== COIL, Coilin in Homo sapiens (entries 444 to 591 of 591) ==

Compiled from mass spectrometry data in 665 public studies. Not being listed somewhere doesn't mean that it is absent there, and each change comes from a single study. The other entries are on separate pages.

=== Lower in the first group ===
- ATP5F1B knockout vs wild type — human HEK293 cells — 1.6x (n=3)
- SDHA knockout vs control — human HEK293 cells — 1.5x (n=3)
- cysteine-free medium vs complete medium (24 h) — human HEK293T cells — 1.8x (n=4)
- MG132 vs DMSO in complete medium — human HEK293T cells — 1.5x (n=4)
- MG132 vs DMSO in cysteine-free medium — human HEK293T cells — 2.1x (n=4)
- MLN4924 vs DMSO in cysteine-free medium — human HEK293T cells — 1.5x (n=4)
- Zika virus infection vs mock, in empty-vector control cells — human Huh7.5 hepatoma cells transduced with lentivirus — 2x (n=4)
- day 7 vs day 0 of differentiation — human imBMEP-A immortalized bone marrow erythroid progenitor cells — 8x (n=8)
- induced hepatocytes vs iPSCs, both control — induced hepatocytes differentiated from human iPSCs in culture vs human induced pluripotent stem cells — 2.3x (n=5)
- Ngn2-induced neurons (18 days) vs hiPSCs — human hiPSC-derived Ngn2-induced neurons vs human hiPSCs — 3.4x (n=2)
- day 1 vs day 0 of neuronal differentiation — H9 human embryonic stem cells differentiating into induced neurons by NGN2 induction — 1.4x (n=2)
- day 2 vs day 0 of neuronal differentiation — H9 human embryonic stem cells differentiating into induced neurons by NGN2 induction — 1.4x (n=2)
- day 4 vs day 0 of neuronal differentiation — H9 human embryonic stem cells differentiating into induced neurons by NGN2 induction — 1.7x (n=2)
- day 6 vs day 0 of neuronal differentiation — H9 human embryonic stem cells differentiating into induced neurons by NGN2 induction — 1.9x (n=2); this study has 3 more such comparisons
- day 7 of neuronal induction vs undifferentiated iPSCs — human iPSC-derived cells carrying doxycycline-inducible NGN2, cultured feeder-free — 1.9x (n=3)
- day 14 of neuronal induction vs undifferentiated iPSCs — human iPSC-derived cells carrying doxycycline-inducible NGN2, cultured feeder-free — 2x (n=3)
- day 60 vs day 5 of maturation, wild type — human iPSC-derived cardiomyocytes — quantified only in WT day 5 (n=3)
- day 17 of differentiation vs day 0 — human induced pluripotent stem cells differentiated into keratinocytes in culture — 1.6x (n=5)
- day 7 of neuronal differentiation vs undifferentiated iPSCs — human KOLF2.1J iPSCs differentiated into neurons in culture — 1.8x (n=5)
- day 10 of neuronal differentiation vs undifferentiated iPSCs — human KOLF2.1J iPSCs differentiated into neurons in culture — 2.5x (n=5)
- day 14 of neuronal differentiation vs undifferentiated iPSCs — human KOLF2.1J iPSCs differentiated into neurons in culture — 3.2x (n=5)
- day 21 of neuronal differentiation vs undifferentiated iPSCs — human KOLF2.1J iPSCs differentiated into neurons in culture — 2.3x (n=5)
- day 28 of neuronal differentiation vs undifferentiated iPSCs — human KOLF2.1J iPSCs differentiated into neurons in culture — 2.1x (n=5)
- apical-out suspension culture vs Matrigel culture, both in differentiation medium for 6 days — human jejunal enteroids derived from adult stem cells — 2.4x (n=4)
- heat shock (0 h recovery) vs mock shock — NP-40-soluble proteins of human K562 cells — 1.5x (n=3)
- heat shock (1 h recovery) vs mock shock — NP-40-soluble proteins of human K562 cells — 1.4x (n=3)
- day 34 vs day 22 of differentiation — kidney organoids differentiated from human induced pluripotent stem cells — 1.9x (n=3)
- day 15 of differentiation vs day 0, wild type — human LUHMES cells differentiated towards neurons in culture — 2.5x (n=3)
- 3T3-L1A-derived extracellular vesicles (2 µg/ml, 48 h) vs untreated — human MCF-7 breast cancer cells — 1.6x (n=9)
- long-term estrogen-deprived (LTED) vs parental, both serum-starved and unstimulated — human MCF7 breast cancer cells — 1.7x (n=3)
- palbociclib (7 days) vs DMSO, in serum-containing medium — human MDA-MB-231 breast cancer cells — 1.9x (n=2)
- palbociclib (7 days) vs DMSO, serum-free medium for the last 24 h — human MDA-MB-231 breast cancer cells — 1.8x (n=3)
- RMC-7977 (168 h) vs DMSO — human PANC-1 pancreatic cancer cells — 1.7x (n=3)
- day 8 vs day 0 of neuronal induction, 2D culture — human ReNcell neural stem cells differentiated into neurons — 1.6x (n=2)
- day 18 vs day 0 of neuronal induction, 2D culture — human ReNcell neural stem cells differentiated into neurons — 1.6x (n=2)
- day 18 vs day 0 of neuronal induction, 3D culture — human ReNcell neural stem cells differentiated into neurons — 1.5x (n=2)
- retinoic acid (7 days) vs vehicle — human SH-SY5Y neuroblastoma cells — quantified only in vehicle 7 d (n=3)
- differentiated vs undifferentiated, wild type — human SH-SY5Y neuroblastoma cells — 1.8x (n=3)
- retinoic acid in 10% FBS for 6 days vs undifferentiated — human SH-SY5Y neuroblastoma cells — 1.6x (n=3)
- retinoic acid then retinoic acid plus TPA in 10% FBS for 6 days vs undifferentiated — human SH-SY5Y neuroblastoma cells — 1.5x (n=3)
- retinoic acid in 3% FBS for 6 days vs undifferentiated — human SH-SY5Y neuroblastoma cells — 1.7x (n=3)
- retinoic acid then retinoic acid plus TPA in 3% FBS for 6 days vs undifferentiated — human SH-SY5Y neuroblastoma cells — 2x (n=3)
- 500 nM decitabine vs untreated — human SKOV3-IP1 ovarian cancer cells — 1.6x (n=3)
- temozolomide for 6 days vs untreated — human U251 glioblastoma cells under continuous temozolomide treatment — 2.5x (n=5)
- temozolomide for 10 days vs untreated — human U251 glioblastoma cells under continuous temozolomide treatment — 1.8x (n=5)
- aging vs control — human WI-38 fibroblast cells — 1.9x

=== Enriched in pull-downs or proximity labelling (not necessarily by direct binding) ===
- FLAG-SPSB1 pull-down vs empty vector pull-down — anti-FLAG pull-downs from human 293FT cells — 5x (n=4)
- HA-SARS-CoV ORF9b pull-down vs control pull-down — anti-HA pull-downs from human A549 cells expressing HA-tagged viral proteins — 3.1x (n=4)
- BRD9-TurboID vs mCherry-TurboID control — streptavidin pull-downs of biotinylated proteins from human A549 cells expressing BRD9-TurboID vs streptavidin pull-downs of biotinylated proteins from human A549 cells expressing mCherry-TurboID — 27x (n=3)
- V5-CT45 pull-down vs V5 alone — anti-V5 pull-downs from human COV318 ovarian cancer cells — quantified only in COV318 V5-CT45 (n=3)
- BirA*-ARGLU1 pull-down vs BirA* alone, both vehicle-treated — BioID streptavidin pull-downs of BirA*-ARGLU1 from human Flp-In T-REx 293 cells vs streptavidin pull-downs of BirA* control from human Flp-In T-REx 293 cells — 50x (n=2)
- BirA-ADAR1 p110 EAA mutant vs BirA-GFP, untreated — BioID proximity-labeling pull-downs from human Flp-In T-REx 293 cells — quantified only in p110 EAA untreated (n=3)
- BirA-ADAR1 p110 EAA mutant vs BirA-GFP, both interferon alpha 2a treated — BioID proximity-labeling pull-downs from human Flp-In T-REx 293 cells — quantified only in p110 EAA IFN (n=3)
- SRBD1-HA pull-down vs parental cells without HA tag — anti-HA pull-downs from formaldehyde-crosslinked human HAP1 cells — 6.7x (n=4)
- UTP4-GFP pull-down vs control — anti-GFP pull-downs from human HCT116 cells — 2.8x (n=3)
- tLT330-BirA*Flag pull-down vs BirA*Flag alone — streptavidin pull-downs from human HEK293 cells — 4.6x (n=3)
- eGFP-FAN1 pull-down vs parental cells without GFP-FAN1 — GFP-Trap pull-downs from nuclear-enriched extracts of human HEK293 Flp-In T-REx cells — 3.7x (n=4)
- ASH2L IP vs IgG control IP — endogenous immunoprecipitations from human HEK293T cells — quantified only in ASH2L IP (n=3)
- wild-type eGFP-FUS co-IP vs FLAG-eGFP control co-IP — anti-GFP co-IPs from human HEK293T cells expressing eGFP-tagged proteins — quantified only in WT FUS (n=3)
- P525L eGFP-FUS co-IP vs FLAG-eGFP control co-IP — anti-GFP co-IPs from human HEK293T cells expressing eGFP-tagged proteins — quantified only in P525L FUS (n=3)
- organic solvent extraction followed by Ti4+-IMAC capture vs total cell lysate — human 293T cells — 13x (n=3)
- ZBTB11-GFP pull-down vs GFP alone — anti-GFP chromatin pull-downs from human HEK293T cells with doxycycline-induced GFP-tagged protein — quantified only in ZBTB11-GFP (n=2)
- ZBTB7A-GFP pull-down vs GFP alone — anti-GFP chromatin pull-downs from human HEK293T cells with doxycycline-induced GFP-tagged protein — quantified only in ZBTB7A-GFP (n=2)
- BirA-SMN vs BirA alone — streptavidin pull-downs of biotinylated proteins from human HEK293T cells expressing BirA fusions — 5.5x (n=3)
- TRMT112-BirA* pull-down vs eGFP-BirA* — BioID streptavidin pull-downs from human HEK293T cells — 3x (n=5)
- CEP70 CC1-2 fragment pull-down vs RAF1 control pull-down — anti-FLAG pull-downs from human HEK293T cells transfected with N-terminal Strep-Flag-tagged constructs — 21x (n=6)
- GFP-USP7 pull-down vs GFP alone — anti-GFP pull-downs from human K562 cells — quantified only in GFP-USP7 (n=3)
- EVI1 IP vs IgG IP, in 4x PLASS control cells — anti-EVI1 immunoprecipitates from nuclear lysates of human MUTZ3 cells vs IgG control immunoprecipitates from nuclear lysates of human MUTZ3 cells — quantified only in EVI1 IP PLASS (n=3)
- EVI1 IP vs IgG IP, in 4x PLDLS cells — anti-EVI1 immunoprecipitates from nuclear lysates of human MUTZ3 cells vs IgG control immunoprecipitates from nuclear lysates of human MUTZ3 cells — quantified only in EVI1 IP PLDLS (n=3)
- V5-CT45 pull-down vs V5 alone — anti-V5 pull-downs from human OVCAR5 ovarian cancer cells — quantified only in OVCAR5 V5-CT45 (n=3)
- NS5 BioID vs negative control — BioID proximity-labelled proteins from human T-REx HEK293 cells — 14x (n=4)
- anti-SUMO2/3 IP vs control IgG IP, in wild-type cells — immunoprecipitates from human U2OS cells — quantified only in WT SUMO2/3 IP (n=3)
- anti-SUMO2/3 IP vs control IgG IP, in SENP3 knockout cells — immunoprecipitates from human U2OS cells — quantified only in KO SUMO2/3 IP (n=3)
- G3BP1-APEX vs NES-APEX pull-down, both with DMSO and arsenate stress — streptavidin pull-downs of APEX-biotinylated proteins from tetracycline-induced human U2OS cells under sodium arsenate stress — 2.3x (n=3)
- TurboID-Δ40p53α pull-down vs TurboID alone — streptavidin pull-downs from human U2OS Flp-In T-REx cells expressing TurboID fusions, induced with tetracycline for 24 h — quantified only in Δ40p53α (n=3)

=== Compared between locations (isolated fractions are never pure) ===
- nucleus vs cytosol, resting cells — Homo sapiens CD4+ T cells — 7.2x higher (n=3)
- nucleus vs cytoplasm in mock-infected cells — Homo sapiens cultured cells — 59x higher (n=4)
- fibroblasts vs iPSCs — Homo sapiens — 2.2x lower (n=3)
- foreskin fibroblasts vs H9 embryonic stem cells — Homo sapiens — 1.7x lower (n=3)
- nuclear fraction vs cytoplasmic fraction — Homo sapiens HEK293F cells — 33x higher (n=4)
- HLE cells vs PH5CH hepatocytes — Homo sapiens — 1.6x higher (n=3)
- HT-29 cells vs iPSCs — Homo sapiens — 1.5x lower (n=3)
- HUVECs vs iPSCs — Homo sapiens — 3.8x lower (n=3)
- KURAMOCHI vs NIHOVCAR3 cells — Homo sapiens — 5x lower (n=6)
- nucleus vs whole cell input — human neural stem cells — 2.8x higher (n=4)
- nucleus vs cytosol — human neural stem cells — 3.5x higher (n=4)
- RKO cells vs iPSCs — Homo sapiens — 2.2x lower (n=3)

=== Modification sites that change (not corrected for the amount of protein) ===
- S226 phosphorylation (P38432): vvDD-IL2 vaccinia virus infection vs mock — human PANC-1 pancreatic carcinoma cells — 1.6x lower (n=4)
- S235 phosphorylation (P38432): 30 min anti-IgM stimulation vs unstimulated, both with DMSO solvent — human BL-2 Burkitt lymphoma cells — 2.7x higher (n=2)
- S235 phosphorylation (P38432): vvDD-IL2 vaccinia virus infection vs mock — human PANC-1 pancreatic carcinoma cells — 1.4x higher (n=4)
- S240 phosphorylation (P38432): 30 min anti-IgM stimulation vs unstimulated, both with DMSO solvent — human BL-2 Burkitt lymphoma cells — 2x higher (n=2)
- S271 phosphorylation (P38432): 30 min anti-IgM stimulation vs unstimulated, both with DMSO solvent — human BL-2 Burkitt lymphoma cells — 1.3x higher (n=2)
- S271 phosphorylation (P38432): Prostetin (250 nM, 1 h) vs DMSO, both stimulated with bFGF — human D425 medulloblastoma cells — 1.8x lower (n=3)
- S271 phosphorylation (P38432): Salmonella infection (30 min) vs uninfected — human HCT116 cells — 1.5x higher (n=3)
- S271 phosphorylation (P38432): Salmonella infection (2 h) vs uninfected — human HCT116 cells — 1.6x higher (n=3)
- S271 phosphorylation (P38432): activation for 6 h vs unstimulated — human Jurkat T cells — 1.7x higher (n=3)
- S271 phosphorylation (P38432): activation for 18 h vs unstimulated — human Jurkat T cells — 2.9x higher (n=3)
- S271 phosphorylation (P38432): cisplatin for 24 h vs untreated, V5-CT45 cells — human OVCAR5 ovarian cancer cells — quantified only in CT45 untreated (n=4)
- S271 phosphorylation (P38432): DYRK1B-SFB overexpression (doxycycline, 36 h) vs DYRK1B control line — human RPE1 epithelial cells — 1.5x lower (n=2)
- S271 phosphorylation (P38432): 8 days vs 0 min of differentiation — human pluripotent stem cells differentiating into cerebral organoids — 1.5x lower (n=4)
- S271 phosphorylation (P38432): LB-100 (4 µM, 12 h) vs untreated — human SW-480 colorectal adenocarcinoma cells — 1.9x higher (n=4)
- S301 phosphorylation (P38432): vvDD-IL2 vaccinia virus infection vs mock — human PANC-1 pancreatic carcinoma cells — 2.3x lower (n=4)
- S487 phosphorylation (P38432): 30 min anti-IgM stimulation vs unstimulated, both with DMSO solvent — human BL-2 Burkitt lymphoma cells — 3.3x higher (n=2)
- S487 phosphorylation (P38432): 10% serum (10 min) vs untreated — human HaCaT cells — 74x higher (n=4)
- S487 phosphorylation (P38432): Salmonella infection (30 min) vs uninfected — human HCT116 cells — 3.3x higher (n=3)
- S487 phosphorylation (P38432): Salmonella infection (2 h) vs uninfected — human HCT116 cells — 2.1x higher (n=3)
- S487 phosphorylation (P38432): cisplatin for 24 h vs untreated, V5-CT45 cells — human OVCAR5 ovarian cancer cells — quantified only in CT45 untreated (n=4)
- S487 phosphorylation (P38432): vvDD-IL2 vaccinia virus infection vs mock — human PANC-1 pancreatic carcinoma cells — 2.3x higher (n=4)
- S566 phosphorylation (P38432): LB-100 (4 µM, 12 h) vs untreated — human SW-480 colorectal adenocarcinoma cells — 1.9x lower (n=4)
- S571 phosphorylation (P38432): cisplatin for 24 h vs untreated, V5-CT45 cells — human OVCAR5 ovarian cancer cells — 4.9x higher (n=4)
- S572 phosphorylation (P38432): cisplatin for 24 h vs untreated, V5-CT45 cells — human OVCAR5 ovarian cancer cells — 2.4x higher (n=4)
- S94 phosphorylation (P38432): 10% serum (10 min) vs untreated — human BT-474 cells — 11x lower (n=4)
- T122 phosphorylation (P38432): activation for 6 h vs unstimulated — human Jurkat T cells — 2.2x lower (n=3)
- T122 phosphorylation (P38432): PPP1R9B knockout vs parental cells — human MDA-MB-231 breast cancer cells — 3x lower (n=3)
- T122 phosphorylation (P38432): cisplatin for 24 h vs untreated, V5-CT45 cells — human OVCAR5 ovarian cancer cells — 2x lower (n=4)
- T122 phosphorylation (P38432): USP7 inhibitor (2 h) vs untreated — human retinal pigment epithelial cells — 2.6x lower (n=3)
- T122 phosphorylation (P38432): USP7 inhibitor (4 h) vs untreated — human retinal pigment epithelial cells — 2.1x lower (n=2)
- T122 phosphorylation (P38432): DYRK1B-SFB overexpression (doxycycline, 36 h) vs DYRK1B control line — human RPE1 epithelial cells — 1.4x higher (n=2)
- T122 phosphorylation (P38432): 2 µM rosiglitazone vs solvent control — differentiated human SGBS adipocytes at day 12 — 1.6x higher (n=4)
- T122 phosphorylation (P38432): 4 days vs 0 min of differentiation — human pluripotent stem cells differentiating into cerebral organoids — 1.7x lower (n=4)
- T122 phosphorylation (P38432): 8 days vs 0 min of differentiation — human pluripotent stem cells differentiating into cerebral organoids — 1.6x lower (n=4)
- T303 phosphorylation (P38432): hypoxia and glucose deprivation vs normoxia and glucose-replete — human 5637 bladder cancer cells — 3x lower (n=3)
- T303 phosphorylation (P38432): 30 min anti-IgM stimulation vs unstimulated, both with DMSO solvent — human BL-2 Burkitt lymphoma cells — 1.5x lower (n=2)
- T303 phosphorylation (P38432): 10% serum (10 min) vs untreated — human cardiac myocytes (HCM) in culture — 2.4x lower (n=4)
- T303 phosphorylation (P38432): MRTX1257 (24 h) vs DMSO — human NCI-H358 lung cancer cells — 2.5x lower (n=4)
- T303 phosphorylation (P38432): Salmonella infection (30 min) vs uninfected — human HCT116 cells — 2.6x lower (n=3)
- T303 phosphorylation (P38432): Salmonella infection (2 h) vs uninfected — human HCT116 cells — 1.7x lower (n=3)
- T303 phosphorylation (P38432): Salmonella infection for 2 h vs 30 min — human HCT116 cells — 1.6x higher (n=3)
- T303 phosphorylation (P38432): MRTX1257 (24 h) vs DMSO — human MIA PaCa-2 pancreatic cancer cells — 2x lower (n=4)
- T303 phosphorylation (P38432): vvDD-IL2 vaccinia virus infection vs mock — human PANC-1 pancreatic carcinoma cells — 2.8x lower (n=4)
- T303 phosphorylation (P38432): copanlisib (24 h) vs vehicle control (24 h) — human pancreatic ductal adenocarcinoma cells — 2.5x lower (n=3)
- T303 phosphorylation (P38432): copanlisib plus subasumstat (24 h) vs vehicle control (24 h) — human pancreatic ductal adenocarcinoma cells — 2.1x lower (n=3)
- T303 phosphorylation (P38432): USP7 inhibitor (2 h) vs untreated — human retinal pigment epithelial cells — 1.6x lower (n=3)
- T303 phosphorylation (P38432): USP7 inhibitor (4 h) vs untreated — human retinal pigment epithelial cells — 1.7x lower (n=2)
- T303 phosphorylation (P38432): okadaic acid vs untreated — human retinal pigment epithelial cells — 2x lower (n=3)
- T303 phosphorylation (P38432): DYRK1B-SFB overexpression (doxycycline, 36 h) vs DYRK1B control line — human RPE1 epithelial cells — 7.3x lower (n=2)
- T303 phosphorylation (P38432): DYRK1A(WT)-SFB overexpression vs parental — human RPE-1 retinal pigment epithelial cells — 3.2x lower (n=4)
- T303 phosphorylation (P38432): kinase-dead DYRK1A(K188R)-SFB vs wild-type DYRK1A-SFB overexpression — human RPE-1 retinal pigment epithelial cells — 3.5x higher (n=4)
- T303 phosphorylation (P38432): 4 days vs 0 min of differentiation — human pluripotent stem cells differentiating into cerebral organoids — 2.2x lower (n=4)
- T303 phosphorylation (P38432): 8 days vs 0 min of differentiation — human pluripotent stem cells differentiating into cerebral organoids — 2.6x lower (n=4)
- T303 phosphorylation (P38432): MRTX1257 (24 h) vs DMSO — human SW837 colorectal cancer cells — 2.1x lower (n=4)
- T303 phosphorylation (P38432): MRTX1257 (72 h) vs DMSO — human SW837 colorectal cancer cells — 2.5x lower (n=4)
- T303 phosphorylation (P38432): ionizing irradiation vs untreated, RNA-Bee lysis — human U2OS osteosarcoma cells — 1.9x lower (n=3)
- T456 phosphorylation (P38432): MRTX1257 (24 h) vs DMSO — human NCI-H358 lung cancer cells — 1.8x lower (n=4)
- T456 phosphorylation (P38432): vvDD-IL2 vaccinia virus infection vs mock — human PANC-1 pancreatic carcinoma cells — 1.8x lower (n=4)
- T456 phosphorylation (P38432): copanlisib (24 h) vs vehicle control (24 h) — human pancreatic ductal adenocarcinoma cells — 2.3x lower (n=3)
- T456 phosphorylation (P38432): copanlisib plus subasumstat (24 h) vs vehicle control (24 h) — human pancreatic ductal adenocarcinoma cells — 2.4x lower (n=3)
- Y488 phosphorylation (P38432): 10% serum (10 min) vs untreated — human cardiac myocytes (HCM) in culture — 15x higher (n=4)